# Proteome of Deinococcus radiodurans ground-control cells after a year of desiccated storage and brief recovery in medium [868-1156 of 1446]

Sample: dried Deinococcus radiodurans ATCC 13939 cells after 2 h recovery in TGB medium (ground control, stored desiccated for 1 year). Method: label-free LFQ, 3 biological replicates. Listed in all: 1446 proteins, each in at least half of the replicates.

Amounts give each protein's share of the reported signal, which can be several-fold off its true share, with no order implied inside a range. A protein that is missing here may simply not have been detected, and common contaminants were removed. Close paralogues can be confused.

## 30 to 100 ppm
Allantoinase (allB); N-acetyl-gamma-glutamyl-phosphate reductase (argC); NAD-dependent protein deacylase (cobB); YbbR-like protein (DR_0008); Dihydrolipoamide acetyltransferase component of pyruvate dehydrogenase complex (DR_0032); DUF2239 domain-containing protein (DR_0045); Ribosomal RNA large subunit methyltransferase DR_0049 (DR_0049); Uncharacterized protein (DR_0072); Oxidoreductase, short-chain dehydrogenase/reductase family (DR_0088); ABC transporter, ATP-binding protein, MsbA family (DR_0096); Acetyl-CoA carboxylase, bitoin carboxyl carrier protein (DR_0118); DNA-binding protein VF530 (DR_0127); Coproporphyrinogen III oxidase, putative (DR_0130); DUF4357 domain-containing protein (DR_0137); PatA-like N-terminal domain-containing protein (DR_0150).
Amidophosphoribosyltransferase (DR_0220); Lipoprotein (DR_0227); Lipoprotein (DR_0285); Lipoprotein (DR_0286); Serine cycle enzyme, putative (DR_0324); N-acyl-L-amino acid amidohydrolase, putative (DR_0339); Peptide ABC transporter, permease protein, putative (DR_0364); Peptide ABC transporter, permease protein (DR_0365); Chorismate dehydratase (DR_0370); DUF4259 domain-containing protein (DR_0384); Osteoblast specific factor 2-related protein (DR_0399); HesB/YadR/YfhF family protein (DR_0439); Glutamine synthase (DR_0451); Barstar (barnase inhibitor) domain-containing protein (DR_0452); Biopolymer transport protein, putative (DR_0456).
MotA/TolQ/ExbB proton channel domain-containing protein (DR_0537); Tubulin like (DR_0538); CoA-binding domain-containing protein (DR_0556); Sensor histidine kinase (DR_0577); Uncharacterized protein (DR_0578); Acetyltransferase, putative (DR_0580); N-acetyltransferase domain-containing protein (DR_0608); Uncharacterized protein (DR_0618); Arginase (DR_0651); Proline iminopeptidase-related protein (DR_0654); Uncharacterized protein (DR_0664); SnoG protein, putative (DR_0709); Mannose-1-phosphate guanyltransferase, putative (DR_0710); Fructokinase (DR_0728); Aldose epimerase family protein (DR_0747).
Cell division protein ZapE (DR_0759); Acetyltransferase, putative (DR_0796); Oxidoreductase, short-chain dehydrogenase/reductase family (DR_0822); Aminodeoxyfutalosine deaminase (DR_0824); Isocitrate lyase (DR_0828); NAD(P)-binding domain-containing protein (DR_0832); Helicase HerA central domain-containing protein (DR_0837); Roadblock/LAMTOR2 domain-containing protein (DR_0854); Uncharacterized protein (DR_0855); DNA polymerase III, epsilon subunit, putative (DR_0856); DNA-binding response regulator (DR_0891); SPOR domain-containing protein (DR_0938); VCBS repeat-containing protein (DR_0967); MutT/nudix family protein (DR_0975); DNA-binding response regulator (DR_0987).
Riboflavin kinase/FMN adenylyltransferase (DR_1008); rRNA methylase (DR_1017); Prephenate dehydrogenase (DR_1122); Chorismate mutase/prephenate dehydratase (DR_1147); N-carbamyl-L-amino acid amidohydrolase (DR_1154); Transcriptional regulator (DR_1156); 2-oxo-4-hydroxy-4-carboxy-5-ureidoimidazoline decarboxylase (DR_1158); Sensory box sensor histidine kinase (DR_1174); Tetratricopeptide repeat protein (DR_1200); DNA helicase, SNF2/RAD54 family (DR_1259); Polyamine-transporting ATPase (DR_1302); L-allo-threonine aldolase (DR_1313); Dihydrolipoamide acetyltransferase-related protein (DR_1352); Water stress and hypersensitive response domain-containing protein (DR_1372); Glycosyl hydrolase, family 13 (DR_1375).
Amidase, putative (DR_1377); Transcriptional repressor, TetR family (DR_1402); Uncharacterized protein (DR_1414); Response regulator (DR_1418); Acetyl-CoA acetyltransferase (DR_1428); Translocation and assembly module TamB C-terminal domain-containing protein (DR_1460); Uncharacterized protein (DR_1465); Lipoprotein (DR_1474); Ribosomal RNA small subunit methyltransferase E (DR_1520); Osmotically inducible protein C (DR_1538); Acyl-CoA dehydrogenase (DR_1544); Uncharacterized protein (DR_1552); Peptide chain release factor 3 (DR_1553); ABC transporter, ATP-binding protein (DR_1581); Uncharacterized protein (DR_1603).
Uncharacterized protein (DR_1607); Amidase, putative (DR_1625); GidA-related protein (DR_1681); Uncharacterized protein (DR_1688); Lipoprotein (DR_1706); Far-related protein (DR_1717); Amine oxidase domain-containing protein (DR_1724); Uncharacterized protein (DR_1750); Pilin biogenesis protein (DR_1863); Uncharacterized protein (DR_1872); PEGA domain-containing protein (DR_1873); Alanine dehydrogenase (DR_1895); Transcriptional regulator, GntR family (DR_1905); Transcriptional regulator (DR_1935); Beta-lactamase, putative (DR_1985).
Oxidoreductase, FAD-binding (DR_2015); Aminoglycoside N3`-acetyltransferase, type IV (DR_2034); Trehalose synthase, putative (DR_2036); Bacterial Pleckstrin homology domain-containing protein (DR_2083); DUF3084 domain-containing protein (DR_2133); NfeD-like C-terminal domain-containing protein (DR_2142); DPH-type MB domain-containing protein (DR_2193); Citrate lyase, beta subunit (DR_2206); ATP-grasp domain-containing protein (DR_2213); Tellurium resistance protein TerZ (DR_2224); Carbon monoxide dehydrogenase (DR_2247); Transcriptional regulator, AsnC family (DR_2287); TM2 domain-containing protein (DR_2326); Sensor histidine kinase (DR_2328); 2`-5` RNA ligase, putative (DR_2339).
Roadblock/LAMTOR2 domain-containing protein (DR_2347); Uncharacterized protein (DR_2349); Transcriptional regulator, TetR family (DR_2376); VWFA domain-containing protein (DR_2391); Putative esterase DR_2406 (DR_2406); Response regulator (DR_2420); DUF541 domain-containing protein (DR_2445); Uncharacterized protein (DR_2446); Oxidoreductase, putative (DR_2459); Medium-chain fatty acid--CoA ligase (DR_2507); DUF937 domain-containing protein (DR_2529); Uncharacterized protein (DR_2533); DUF177 domain-containing protein (DR_2570); Ribosomal silencing factor RsfS (DR_2580); Malate oxidoreductase (DR_2583).
Uncharacterized protein DR_2585 (DR_2585); Succinate-semialdehyde dehydrogenase (DR_A0003); Alcohol dehydrogenase, zinc-containing (DR_A0005); 4-aminobutyrate aminotransferase (DR_A0029); Glucose-1-phosphate thymidylyltransferase, putative (DR_A0031); Glycosyltransferase (DR_A0037); Serine protease, subtilase family (DR_A0064); Integrase/recombinase, putative (DR_A0155); Uncharacterized protein (DR_A0182); UvrABC system protein A (DR_A0188); Oxidoreductase (DR_A0236); Oxidoreductase (DR_A0237); Malate oxidoreductase (DR_A0276); N-glycosidase F, putative (DR_A0325); Glutaryl-CoA dehydrogenase (DR_A0337).
Chromosome partitioning ATPase, putative, ParA family (DR_B0001); Sigma-B regulator RsbR (DR_B0024); Sensor histidine kinase/response regulator (DR_B0029); EF-hand domain-containing protein (DR_B0037); Uncharacterized protein DR_B0040 (DR_B0040); ATP-dependent helicase HepA (DR_B0136); Chromosome partitioning protein, putative, ParA family (DR_C0025); Methionyl-tRNA formyltransferase (fmt); Probable guanine deaminase (guaD); Ferrochelatase (hemH); Histidinol dehydrogenase (hisD); Histidine biosynthesis bifunctional protein HisIE (hisI); ATP phosphoribosyltransferase regulatory subunit (hisZ); Hemin import ATP-binding protein HmuV (hmuV); 2-C-methyl-D-erythritol 4-phosphate cytidylyltransferase (ispD).
2-C-methyl-D-erythritol 2,4-cyclodiphosphate synthase (ispF); 3-isopropylmalate dehydratase large subunit 2 (leuC2); S-ribosylhomocysteine lyase (luxS); tRNA uridine 5-carboxymethylaminomethyl modification enzyme MnmG (mnmG); Cyclic pyranopterin monophosphate synthase (moaC); UDP-N-acetylglucosamine 1-carboxyvinyltransferase (murA); UDP-N-acetylmuramate--L-alanine ligase (murC); UDP-N-acetylglucosamine--N-acetylmuramyl-(pentapeptide) pyrophosphoryl-undecaprenol N-acetylglucosamine transferase (murG); Glutamate racemase (murI); Gamma-glutamyl phosphate reductase (proA); Glutamate 5-kinase (proB); Dihydroorotate dehydrogenase (quinone) (pyrD); Bifunctional protein PyrR (pyrR); Recombination protein RecR (recR); Ribosomal protein uS12 methylthiotransferase RimO (rimO).
Ribonuclease PH (rph); Ribosomal RNA small subunit methyltransferase A (rsmA); Ribosomal RNA small subunit methyltransferase H (rsmH); Holliday junction branch migration complex subunit RuvB (ruvB); Nuclease SbcCD subunit D (sbcD); 5'-nucleotidase SurE (surE); Thymidylate synthase (thyA); Thymidylate kinase (tmk); tRNA (guanine-N(7)-)-methyltransferase (trmB); Methylenetetrahydrofolate--tRNA-(uracil-5-)-methyltransferase TrmFO (trmFO); Indole-3-glycerol phosphate synthase (trpC); tRNA-cytidine(32) 2-sulfurtransferase (ttcA); Uridine kinase (udk); UvrABC system protein C (uvrC); Membrane protein insertase YidC (yidC).

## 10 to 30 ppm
Acylphosphatase (acyP); Uncharacterized protein (DR_0082); Tetratricopeptide repeat protein (DR_0121); RNA polymerase sigma-E factor (DR_0180); SanA protein (DR_0187); N-acetyltransferase domain-containing protein (DR_0197); Adenylate kinase (DR_0202); DUF2087 domain-containing protein (DR_0234); DNA-directed DNA polymerase (DR_0467); Cytokinin riboside 5-monophosphate phosphoribohydrolase (DR_0471); DJ-1/PfpI domain-containing protein (DR_0491); TolC family protein (DR_0738).
N-acetyltransferase domain-containing protein (DR_0763); Glucose-fructose oxidoreductase (DR_0799); Transglutaminase-like domain-containing protein (DR_0843); Zinc metalloprotease, putative (DR_0875); Uncharacterized protein (DR_0903); VWFA domain-containing protein (DR_0904); NADH oxidase (DR_0992); 1,4-dihydroxy-6-naphtoate synthase (DR_1011); Glycosyltransferase 2-like domain-containing protein (DR_1080); Methyltransferase type 11 domain-containing protein (DR_1085); Uncharacterized protein (DR_1091); Malate synthase, putative (DR_1155).
SNF2/Rad54 helicase-related protein (DR_1258); Uncharacterized protein (DR_1301); Spermidine/putrescine ABC transporter, periplasmic spermidine/putrescine-binding protein (DR_1305); SnoaL-like domain-containing protein (DR_1340); Pyridoxal phosphate homeostasis protein (DR_1368); Phosphoribosylformylglycinamidine cyclo-ligase (DR_1394); Geranylgeranyl diphosphate synthase (DR_1395); FtsE protein (DR_1550); DNA-binding response regulator (DR_1558); Peptide ABC transporter, permease protein (DR_1569); Uncharacterized protein (DR_1671); Uncharacterized WD repeat-containing protein DR_1725 (DR_1725).
Putative phosphoenolpyruvate synthase regulatory protein (DR_1728); Leucine rich repeat variant (DR_1773); MutT/nudix family protein (DR_1776); Uncharacterized protein (DR_1780); Lipoprotein (DR_1795); Phospho-2-dehydro-3-deoxyheptonate aldolase (DR_1817); Glucose-1-phosphate adenylyltransferase (DR_1824); DUF8082 domain-containing protein (DR_1830); MOSC domain-containing protein (DR_1883); Uncharacterized protein (DR_1920); AB hydrolase-1 domain-containing protein (DR_1931); ADP-ribosylglycohydrolase, putative (DR_1958).
General secretion pathway protein E (DR_1964); Transglutaminase-like domain-containing protein (DR_1993); Chromosome partitioning ATPase, putative, ParA family (DR_2040); ABC transporter, ATP-binding protein, MDR family (DR_2051); ABC transporter, ATP-binding protein, MsbA family (DR_2052); Rrf2 protein (DR_2094); Protein-tyrosine phosphatase-related protein (DR_2161); Cytidine deaminase (DR_2177); Uncharacterized protein (DR_2207); Polymerase/histidinol phosphatase N-terminal domain-containing protein (DR_2235); Erythromycin esterase, putative (DR_2257); Manganese ABC transporter, ATP-binding protein, putative (DR_2284).
Macro domain-containing protein DR_2288 (DR_2288); N-acetyltransferase domain-containing protein (DR_2334); BirA bifunctional protein (DR_2341); Uncharacterized protein (DR_2350); UspA domain-containing protein (DR_2363); Uncharacterized protein (DR_2399); Permease (DR_2431); Damage-inducible protein DinB (DR_2439); PSP1 C-terminal domain-containing protein (DR_2511); Cytochrome P450 (DR_2538); Epoxide hydrolase-related protein (DR_2549); Iron ABC transporter, ATP-binding protein (DR_2590).
Ferredoxin, 2Fe-2S (DR_2591); Phosphodiester glycosidase domain-containing protein (DR_2601); Methyltransferase domain-containing protein (DR_2622); Cobinamide kinase/cobinamide phosphate guanylyltransferase (DR_A0020); ATPase BadF/BadG/BcrA/BcrD type domain-containing protein (DR_A0191); Oxidoreductase, iron-sulfur subunit (DR_A0235); Alpha-2-macroglobulin homolog (DR_A0293); UDP-galactopyranose mutase (DR_A0367); Uncharacterized protein (DR_A0369); Glycine cleavage system H protein (gcvH); Glycogen synthase (glgA); 1,4-alpha-glucan branching enzyme GlgB (glgB).
Glycerol-3-phosphate dehydrogenase [NAD(P)+] (gpsA); Dihydroxy-acid dehydratase (ilvD); 4-hydroxy-3-methylbut-2-enyl diphosphate reductase (ispH); LexA repressor (lexA); Formamidopyrimidine-DNA glycosylase (mutM); Pyridoxal 5'-phosphate synthase subunit PdxT (pdxT); Pyridoxal kinase PdxY (pdxY); Phosphoribosylglycinamide formyltransferase (purN); Ribonuclease P protein component (rnpA); L-threonine 3-dehydrogenase (tdh).